Salmo salar Vinculin (LOC106611807) [A0A1S3SU61]

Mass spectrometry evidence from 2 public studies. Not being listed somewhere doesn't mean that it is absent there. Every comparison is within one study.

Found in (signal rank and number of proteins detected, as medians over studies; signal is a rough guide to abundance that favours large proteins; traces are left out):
foodcrust | rank 130 of 190 (1 study)
pituitary gland | rank 1800 of 9400 (1 study)
optic tectum | rank 2900 of 9400 (1 study)
medulla oblongata | rank 3000 of 9100 (1 study)
telencephalon | rank 4200 of 9700 (1 study)
cerebellum | rank 4100 of 9300 (1 study)